# Proteome of the yeast Schwanniomyces etchellsii grown in freshwater YPD medium (rows 1–183 of 1465)

Schwanniomyces etchellsii is a halotolerant yeast in the Debaryomycetaceae, originally isolated from fermenting cucumbers and used for biocatalysis. Here, cells of a culture-collection strain were grown in standard glucose-rich YPD medium made with ordinary freshwater, the reference condition for comparison with seawater-based medium. Because the species' genome has not been sequenced, its proteins were identified by matching to databases of related yeasts, mostly Meyerozyma guilliermondii.

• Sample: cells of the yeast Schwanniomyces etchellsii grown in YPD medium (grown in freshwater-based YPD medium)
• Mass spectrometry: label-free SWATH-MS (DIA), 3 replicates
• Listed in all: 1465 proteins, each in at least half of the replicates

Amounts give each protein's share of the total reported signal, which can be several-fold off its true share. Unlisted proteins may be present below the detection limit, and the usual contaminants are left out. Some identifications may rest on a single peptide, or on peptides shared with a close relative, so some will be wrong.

| Gene | Protein id | Name | Organism | Abundance (ppm) |
| --- | --- | --- | --- | --- |
| PGUG_04391 | A5DM90 | Enolase 1 | Meyerozyma guilliermondii | 38000 |
| PGUG_01317 | A5DDG6 | Glyceraldehyde-3-phosphate dehydrogenase | Meyerozyma guilliermondii | 34000 |
| PGUG_03808 | A5DKK7 | Phosphoglycerate kinase | Meyerozyma guilliermondii | 19000 |
| PGUG_01281 | A5DDD0 | PKS_ER domain-containing protein | Meyerozyma guilliermondii | 17000 |
| PGUG_03175 | A5DIS4 | Pyruvate decarboxylase | Meyerozyma guilliermondii | 14000 |
| PGUG_03460 | A5DJK9 | Transket_pyr domain-containing protein | Meyerozyma guilliermondii | 13000 |
| PGUG_00716 | A5DBR1 | Pyruvate kinase | Meyerozyma guilliermondii | 12000 |
| PGUG_02101 | A5DFQ0 | 5-methyltetrahydropteroyltriglutamate--homocysteine S-methyltransferase | Meyerozyma guilliermondii | 12000 |
| PGUG_01007 | A5DCK2 | 40S ribosomal protein S8 | Meyerozyma guilliermondii | 11000 |
| I3Y116 | I3Y116 | Translation elongation factor 1-alpha | Meyerozyma guilliermondii | 11000 |
| PGUG_05700 | A5DQZ9 | ADP,ATP carrier protein | Meyerozyma guilliermondii | 11000 |
| PGUG_05240 | A5DPN9 | Fructose-bisphosphate aldolase | Meyerozyma guilliermondii | 11000 |
| PGUG_02894 | A5DHZ3 | Inos-1-P_synth domain-containing protein | Meyerozyma guilliermondii | 9900 |
| PGUG_00657 | A5DBK2 | 60S ribosomal protein L12 | Meyerozyma guilliermondii | 9900 |
| PGUG_00294 | A5DAI9 | Transaldolase | Meyerozyma guilliermondii | 9500 |
| PGUG_01405 | A5DDQ4 | Triosephosphate isomerase | Meyerozyma guilliermondii | 9000 |
| PGUG_05799 | A5DR98 | nitric oxide dioxygenase | Meyerozyma guilliermondii | 8400 |
| LELG_00589 | A5DTA3 | Elongation factor 1-alpha | Lodderomyces elongisporus | 8400 |
| PGUG_00102 | A5D9Z7 | Aconitate hydratase, mitochondrial | Meyerozyma guilliermondii | 7900 |
| PGUG_05024 | A5DP23 | Phosphoglycerate mutase | Meyerozyma guilliermondii | 7600 |
| PGUG_03301 | A5DJ50 | S-adenosylmethionine synthase | Meyerozyma guilliermondii | 7000 |
| PGUG_05748 | A5DR47 | Thioredoxin domain-containing protein | Meyerozyma guilliermondii | 6700 |
| PGUG_01465 | A5DDW4 | 60S ribosomal protein L17-B | Meyerozyma guilliermondii | 6400 |
| PGUG_03816 | A5DKL5 | Ribosomal protein L15 | Meyerozyma guilliermondii | 6400 |
| PGUG_01877 | A5DF26 | KH type-2 domain-containing protein | Meyerozyma guilliermondii | 6300 |
| PGUG_02909 | A5DI08 | S-(Hydroxymethyl)glutathione dehydrogenase | Meyerozyma guilliermondii | 6000 |
| PGUG_04814 | A5DNG3 | Heat shock protein 70 2 | Meyerozyma guilliermondii | 5700 |
| PGUG_04375 | A5DM74 | Ribosomal_L19e domain-containing protein | Meyerozyma guilliermondii | 5700 |
| PGUG_01282 | A5DDD1 | Transketolase | Meyerozyma guilliermondii | 5600 |
| PGUG_02579 | A5DH28 | Malate dehydrogenase | Meyerozyma guilliermondii | 5600 |
| PGUG_00719 | A5DBR4 | 60S ribosomal protein L31 | Meyerozyma guilliermondii | 5400 |
| PGUG_01891 | A5DF40 | 60S ribosomal protein L28 | Meyerozyma guilliermondii | 5300 |
| CANTEDRAFT_94812 | G3B9N9 | 6-phosphogluconate dehydrogenase, decarboxylating | Candida tenuis | 5200 |
| PGUG_00363 | A5DAQ8 | WD_REPEATS_REGION domain-containing protein | Meyerozyma guilliermondii | 5100 |
| DEHA2G16082g | Q6BHS8 | DEHA2G16082p | Debaryomyces hansenii | 5000 |
| PGUG_00926 | A5DCC1 | Glucose-6-phosphate isomerase | Meyerozyma guilliermondii | 4900 |
| RPS1 | M3JWD1 | 40S ribosomal protein S1 | Candida maltosa | 4900 |
| PGUG_05084 | A5DP83 | 6-phosphogluconate dehydrogenase, decarboxylating | Meyerozyma guilliermondii | 4700 |
| PGUG_04367 | A5DM66 | 40S ribosomal protein S15 | Meyerozyma guilliermondii | 4700 |
| PGUG_03990 | A5DL39 | 60S ribosomal protein L11-A | Meyerozyma guilliermondii | 4700 |
| RPL2A | A3GFN6 | 60S large subunit ribosomal protein L2A | Scheffersomyces stipitis | 4600 |
| PGUG_02545 | A5DGZ4 | Ribos_L4_asso_C domain-containing protein | Meyerozyma guilliermondii | 4600 |
| PGUG_02539 | A5DGY8 | 60S ribosomal protein L3 | Meyerozyma guilliermondii | 4600 |
| PGUG_00470 | A5DB15 | Elongation factor 3 | Meyerozyma guilliermondii | 4500 |
| PGUG_01384 | A5DDN3 | ATP synthase subunit beta | Meyerozyma guilliermondii | 4500 |
| PGUG_00613 | A5DBF8 | Mitochondrial outer membrane protein porin | Meyerozyma guilliermondii | 4300 |
| RPS0 | G3B8U1 | 40S ribosomal protein S0 | Candida tenuis | 4300 |
| PGUG_01951 | A5DFA0 | Ribosomal_S10 domain-containing protein | Meyerozyma guilliermondii | 3900 |
| PGUG_01792 | A5DEU1 | Inorganic pyrophosphatase | Meyerozyma guilliermondii | 3900 |
| PGUG_04137 | A5DLI6 | 60S ribosomal protein L21-A | Meyerozyma guilliermondii | 3900 |
| PGUG_02173 | A5DFX2 | Fatty acid synthase subunit beta | Meyerozyma guilliermondii | 3800 |
| PGUG_05785 | A5DR84 | Ribosomal protein | Meyerozyma guilliermondii | 3700 |
| PGUG_01133 | A5DCX8 | ATP synthase subunit alpha | Meyerozyma guilliermondii | 3700 |
| PGUG_00150 | A5DA45 | Acetyltransferase component of pyruvate dehydrogenase complex | Meyerozyma guilliermondii | 3700 |
| PGUG_03289 | A5DJ38 | Succinate dehydrogenase [ubiquinone] iron-sulfur subunit, mitochondrial | Meyerozyma guilliermondii | 3500 |
| PGUG_02624 | A5DH73 | 60S ribosomal protein L25 | Meyerozyma guilliermondii | 3500 |
| PGUG_02591 | A5DH40 | 40S ribosomal protein S25 | Meyerozyma guilliermondii | 3500 |
| PGUG_04832 | A5DNI1 | 40S ribosomal protein S4 | Meyerozyma guilliermondii | 3500 |
| PGUG_00383 | A5DAS8 | 40S ribosomal protein S18 | Meyerozyma guilliermondii | 3500 |
| PGUG_03558 | A5DJV7 | Cytochrome c | Meyerozyma guilliermondii | 3400 |
| PGUG_01171 | A5DD16 | 60S ribosomal protein L10 | Meyerozyma guilliermondii | 3400 |
| PGUG_02251 | A5DG50 | 40S ribosomal protein S12 | Meyerozyma guilliermondii | 3400 |
| PGUG_03997 | A5DL46 | Sphingolipid long chain base-responsive protein PIL1 | Meyerozyma guilliermondii | 3400 |
| PGUG_03619 | A5DK18 | 60S ribosomal protein L16-A | Meyerozyma guilliermondii | 3400 |
| PGUG_02028 | A5DFH7 | 40S ribosomal protein S7 | Meyerozyma guilliermondii | 3400 |
| PGUG_00501 | A5DB46 | Uncharacterized protein | Meyerozyma guilliermondii | 3300 |
| DEHA2D14410g | Q6BRR6 | DEHA2D14410p | Debaryomyces hansenii | 3300 |
| PGUG_02572 | A5DH21 | 40S ribosomal protein S6 | Meyerozyma guilliermondii | 3300 |
| PGUG_02458 | A5DGQ7 | Branched-chain-amino-acid aminotransferase | Meyerozyma guilliermondii | 3200 |
| PGUG_05422 | A5DQ71 | Cytochrome b-c1 complex subunit 2, mitochondrial | Meyerozyma guilliermondii | 3200 |
| G210_1172 | M3IPB2 | 40S ribosomal protein S6 | Candida maltosa | 3200 |
| PGUG_02021 | A5DFH0 | S5 DRBM domain-containing protein | Meyerozyma guilliermondii | 3200 |
| PGUG_03817 | A5DKL6 | Bifunctional purine biosynthesis protein ADE17 | Meyerozyma guilliermondii | 3100 |
| PGUG_00965 | A5DCG0 | Phosphotransferase | Meyerozyma guilliermondii | 3100 |
| CANTEDRAFT_112407 | G3AX24 | 40S ribosomal protein S28 | Candida tenuis | 3100 |
| PGUG_02105 | A5DFQ4 | Fatty acid synthase subunit alpha | Meyerozyma guilliermondii | 3100 |
| PGUG_01180 | A5DD25 | Dihydrolipoyl dehydrogenase | Meyerozyma guilliermondii | 3100 |
| PGUG_04244 | A5DLU3 | Meiotic sister chromatid recombination protein 1 | Meyerozyma guilliermondii | 3000 |
| PGUG_02787 | A5DHN6 | Succinate--CoA ligase | Meyerozyma guilliermondii | 3000 |
| act1 | C6GKZ9 | Actin | Meyerozyma caribbica | 3000 |
| PGUG_04326 | A5DM25 | Protein BMH2 | Meyerozyma guilliermondii | 2900 |
| PGUG_04875 | A5DNM4 | Peptidyl-prolyl cis-trans isomerase | Meyerozyma guilliermondii | 2900 |
| PGUG_01136 | A5DCY1 | Aminopeptidase | Meyerozyma guilliermondii | 2900 |
| PGUG_02797 | A5DHP6 | Large ribosomal subunit protein eL24-related N-terminal domain-containing protein | Meyerozyma guilliermondii | 2800 |
| PGUG_04408 | A5DMA7 | 40S ribosomal protein S17-B | Meyerozyma guilliermondii | 2700 |
| PGUG_04596 | A5DMU5 | Glyceraldehyde-3-phosphate dehydrogenase | Meyerozyma guilliermondii | 2600 |
| PGUG_01172 | A5DD17 | Phosphomannomutase | Meyerozyma guilliermondii | 2500 |
| PGUG_03638 | A5DK37 | Ribosomal_L14e domain-containing protein | Meyerozyma guilliermondii | 2500 |
| PGUG_00379 | A5DAS4 | 60S acidic ribosomal protein P0 | Meyerozyma guilliermondii | 2500 |
| PGUG_03724 | A5DKC3 | Glucose-6-phosphate 1-dehydrogenase | Meyerozyma guilliermondii | 2400 |
| PGUG_03763 | A5DKG2 | Pyruvate dehydrogenase E1 component subunit beta | Meyerozyma guilliermondii | 2300 |
| WICANDRAFT_27242 | A0A1E3PBH4 | 40S ribosomal protein S14 | Wickerhamomyces anomalus | 2300 |
| PGUG_00111 | A5DA06 | Amine oxidase | Meyerozyma guilliermondii | 2300 |
| PGUG_02279 | A5DG78 | GTP-binding nuclear protein | Meyerozyma guilliermondii | 2300 |
| PGUG_03026 | A5DIC5 | ATP-dependent 6-phosphofructokinase | Meyerozyma guilliermondii | 2300 |
| PGUG_01379 | A5DDM8 | Homocysteine/cysteine synthase | Meyerozyma guilliermondii | 2200 |
| CANTEDRAFT_95315 | G3B8S6 | 60S ribosomal protein L35 | Candida tenuis | 2200 |
| Piso0_000177 | G8YTA4 | Piso0_000177 protein | Pichia sorbitophila | 2200 |
| PGUG_01956 | A5DFA5 | Heat shock protein SSB1 | Meyerozyma guilliermondii | 2200 |
| PGUG_00805 | A5DC00 | Uncharacterized protein | Meyerozyma guilliermondii | 2200 |
| PGUG_05159 | A5DPF8 | Epimerase domain-containing protein | Meyerozyma guilliermondii | 2200 |
| PGUG_03057 | A5DIF6 | Adenosylhomocysteinase | Meyerozyma guilliermondii | 2200 |
| CAWG_04143 | C4YJX2 | 40S ribosomal protein S9-B | Candida albicans | 2100 |
| PGUG_01737 | A5DEN6 | Protein RHO1 | Meyerozyma guilliermondii | 2100 |
| PGUG_05111 | A5DPB0 | Uncharacterized protein | Meyerozyma guilliermondii | 2100 |
| PGUG_05466 | A5DQB5 | Sorbose reductase SOU1 | Meyerozyma guilliermondii | 2100 |
| CAGL0G05027g | Q6FT65 | Ribosomal_S13_N domain-containing protein | Candida glabrata | 2000 |
| PGUG_01667 | A5DEG6 | Uncharacterized protein | Meyerozyma guilliermondii | 2000 |
| PGUG_04679 | A5DN28 | ATP-dependent 6-phosphofructokinase | Meyerozyma guilliermondii | 2000 |
| PGUG_05417 | A5DQ66 | 40S ribosomal protein S5 | Meyerozyma guilliermondii | 2000 |
| PGUG_02110 | A5DFQ9 | HABP4_PAI-RBP1 domain-containing protein | Meyerozyma guilliermondii | 2000 |
| PGUG_01452 | A5DDV1 | ATP synthase subunit 4 | Meyerozyma guilliermondii | 2000 |
| PGUG_04207 | A5DLQ6 | 40S ribosomal protein S19-B | Meyerozyma guilliermondii | 2000 |
| PGUG_04335 | A5DM34 | Pyruvate dehydrogenase E1 component subunit alpha | Meyerozyma guilliermondii | 2000 |
| PGUG_04041 | A5DL90 | GMP synthase | Meyerozyma guilliermondii | 1900 |
| PGUG_04143 | A5DLJ2 | Heat shock protein SSC1, mitochondrial | Meyerozyma guilliermondii | 1900 |
| PGUG_04670 | A5DN19 | HATPase_c domain-containing protein | Meyerozyma guilliermondii | 1900 |
| PGUG_05518 | A5DQG7 | AA_TRNA_LIGASE_II domain-containing protein | Meyerozyma guilliermondii | 1900 |
| RPL26A | A3LR81 | Ribosomal protein L26A (L33A) (YL33) | Scheffersomyces stipitis | 1900 |
| PGUG_05629 | A5DQS8 | Asparaginyl-tRNA synthetase | Meyerozyma guilliermondii | 1800 |
| PGUG_02781 | A5DHN0 | Peroxiredoxin TSA1 | Meyerozyma guilliermondii | 1800 |
| CORT_0E01020 | H8X6T0 | 60S ribosomal protein L20 | Candida orthopsilosis | 1800 |
| cox2 | S5TDX8 | Cytochrome c oxidase subunit 2 | Meyerozyma guilliermondii | 1800 |
| PGUG_05294 | A5DPU3 | Aminotran_1_2 domain-containing protein | Meyerozyma guilliermondii | 1800 |
| PGUG_05726 | A5DR25 | PKS_ER domain-containing protein | Meyerozyma guilliermondii | 1800 |
| PGUG_01489 | A5DDY8 | acetyl-CoA C-acetyltransferase | Meyerozyma guilliermondii | 1800 |
| PGUG_00390 | A5DAT5 | Alpha-1,4 glucan phosphorylase | Meyerozyma guilliermondii | 1800 |
| PGUG_04080 | A5DLC9 | Succinate-CoA ligase subunit beta | Meyerozyma guilliermondii | 1800 |
| PGUG_02910 | A5DI09 | Isocitrate dehydrogenase | Meyerozyma guilliermondii | 1800 |
| PGUG_04067 | A5DLB6 | Ribosomal_L18_c domain-containing protein | Meyerozyma guilliermondii | 1800 |
| PGUG_02610 | A5DH59 | ATP synthase subunit 5, mitochondrial | Meyerozyma guilliermondii | 1700 |
| PGUG_04428 | A5DMC7 | Cell division control protein 48 | Meyerozyma guilliermondii | 1700 |
| PSEUBRA_SCAF13g01866 | V5GSM9 | Putative EFT2-translation elongation factor eEF2 | Kalmanozyma brasiliensis | 1700 |
| Piso0_004780 | G8Y0E4 | Piso0_004780 protein | Pichia sorbitophila | 1700 |
| PGUG_04448 | A5DME7 | 40S ribosomal protein S22 | Meyerozyma guilliermondii | 1700 |
| RPL20 | A3GGB0 | 60S ribosomal protein L20 | Scheffersomyces stipitis | 1700 |
| PGUG_00736 | A5DBT1 | Uncharacterized protein | Meyerozyma guilliermondii | 1700 |
| Piso0_001515 | G8YL02 | 60S ribosomal protein L27 | Pichia sorbitophila | 1600 |
| PGUG_01772 | A5DES1 | Mitochondrial thiamine pyrophosphate carrier 1 | Meyerozyma guilliermondii | 1600 |
| PGUG_05565 | A5DQL4 | Heat shock protein 60, mitochondrial | Meyerozyma guilliermondii | 1600 |
| PGUG_04204 | A5DLQ3 | coproporphyrinogen oxidase | Meyerozyma guilliermondii | 1500 |
| PGUG_02089 | A5DFN8 | Large ribosomal subunit protein eL38 | Meyerozyma guilliermondii | 1500 |
| PGUG_03730 | A5DKC9 | NAD-specific glutamate dehydrogenase | Meyerozyma guilliermondii | 1500 |
| PGUG_03476 | A5DJM5 | Lipoyl-binding domain-containing protein | Meyerozyma guilliermondii | 1500 |
| PGUG_01375 | A5DDM4 | Ornithine aminotransferase | Meyerozyma guilliermondii | 1500 |
| PGUG_05630 | A5DQS9 | AA_TRNA_LIGASE_II domain-containing protein | Meyerozyma guilliermondii | 1500 |
| PGUG_04657 | A5DN06 | DJ-1_PfpI domain-containing protein | Meyerozyma guilliermondii | 1500 |
| LELG_00675 | A5DTI9 | 60S ribosomal protein L44 | Lodderomyces elongisporus | 1400 |
| CORT_0A10970 | H8WXH6 | Eft2 Elongation Factor 2 (EEF2) | Candida orthopsilosis | 1400 |
| HPODL_01051 | W1QF24 | 40S ribosomal protein S11-A | Ogataea parapolymorpha | 1400 |
| PGUG_00755 | A5DBV0 | Uncharacterized protein | Meyerozyma guilliermondii | 1400 |
| PGUG_02595 | A5DH44 | Acetyl-CoA hydrolase | Meyerozyma guilliermondii | 1400 |
| PGUG_02118 | A5DFR7 | Glutamine amidotransferase type-2 domain-containing protein | Meyerozyma guilliermondii | 1400 |
| PGUG_02601 | A5DH50 | Phosphotransferase | Meyerozyma guilliermondii | 1400 |
| PGUG_03438 | A5DJI7 | Cytochrome b-c1 complex subunit 7 | Meyerozyma guilliermondii | 1400 |
| PGUG_04774 | A5DNC3 | Protein disulfide-isomerase | Meyerozyma guilliermondii | 1400 |
| PGUG_01980 | A5DFC9 | Pyrimidine-specific carbamoyl phosphate synthase-aspartate carbamoyl transferase | Meyerozyma guilliermondii | 1400 |
| PGUG_00565 | A5DBB0 | Vacuolar ATP synthase catalytic subunit A | Meyerozyma guilliermondii | 1300 |
| PGUG_04085 | A5DLD4 | C-1-tetrahydrofolate synthase, cytoplasmic | Meyerozyma guilliermondii | 1300 |
| PGUG_03762 | A5DKG1 | HotDog ACOT-type domain-containing protein | Meyerozyma guilliermondii | 1300 |
| PGUG_05085 | A5DP84 | C-22 sterol desaturase ERG5 | Meyerozyma guilliermondii | 1300 |
| XYL1 | A0A3S7N729 | Xylose reductase | Meyerozyma guilliermondii | 1300 |
| PGUG_00144 | A5DA39 | Uncharacterized protein | Meyerozyma guilliermondii | 1300 |
| PGUG_02918 | A5DI17 | Ribonucleoside-diphosphate reductase | Meyerozyma guilliermondii | 1300 |
| PGUG_02889 | A5DHY8 | NADH-ubiquinone oxidoreductase 78 kDa subunit, mitochondrial | Meyerozyma guilliermondii | 1300 |
| PGUG_01080 | A5DCS5 | Uncharacterized protein | Meyerozyma guilliermondii | 1300 |
| PGUG_04239 | A5DLT8 | Sacchrp_dh_C domain-containing protein | Meyerozyma guilliermondii | 1200 |
| PGUG_02829 | A5DHS8 | arginine--tRNA ligase | Meyerozyma guilliermondii | 1200 |
| CORT_0F03550 | H8X9B4 | Rpl32 ribosomal protein L32 | Candida orthopsilosis | 1200 |
| PGUG_01568 | A5DE67 | Importin N-terminal domain-containing protein | Meyerozyma guilliermondii | 1200 |
| Q875Q3 | Q875Q3 | RPS16 | Lachancea kluyveri | 1200 |
| PGUG_04230 | A5DLS9 | Ubiquitin-activating enzyme E1 1 | Meyerozyma guilliermondii | 1200 |
| PGUG_01161 | A5DD06 | KOW domain-containing protein | Meyerozyma guilliermondii | 1200 |
| PGUG_05611 | A5DQR0 | Serine hydroxymethyltransferase | Meyerozyma guilliermondii | 1200 |
| PGUG_05581 | A5DQN0 | Catalase domain-containing protein | Meyerozyma guilliermondii | 1200 |
| PGUG_02603 | A5DH52 | Serine hydroxymethyltransferase | Meyerozyma guilliermondii | 1200 |
| MPUL0D06370 | A0A4P6XQ83 | F-type H+-transporting ATPase subunit f | Metschnikowia aff. | 1200 |
| PGUG_02057 | A5DFK6 | Isoleucine--tRNA ligase, cytoplasmic | Meyerozyma guilliermondii | 1200 |
| W97_05246 | R7YVY0 | 60S ribosomal protein L39 | Coniosporium apollinis | 1200 |
| PGUG_01716 | A5DEL5 | D-3-phosphoglycerate dehydrogenase | Meyerozyma guilliermondii | 1200 |
| PGUG_03662 | A5DK61 | Cytochrome c oxidase subunit 7A | Meyerozyma guilliermondii | 1200 |
| PGUG_05479 | A5DQC8 | Glycerol-3-phosphate dehydrogenase | Meyerozyma guilliermondii | 1200 |
| PGUG_02020 | A5DFG9 | Mitochondrial outer membrane protein OM14 C-terminal domain-containing protein | Meyerozyma guilliermondii | 1200 |

Glycolytic and fermentative enzymes lead the list, with enolase, glyceraldehyde-3-phosphate dehydrogenase, phosphoglycerate kinase and pyruvate decarboxylase near the top. This fits fermentative growth on glucose. Ribosomal proteins and translation elongation factors are also prominent. Protein names and gene codes come from related species, so some entries may stand for S. etchellsii homologues rather than identical proteins.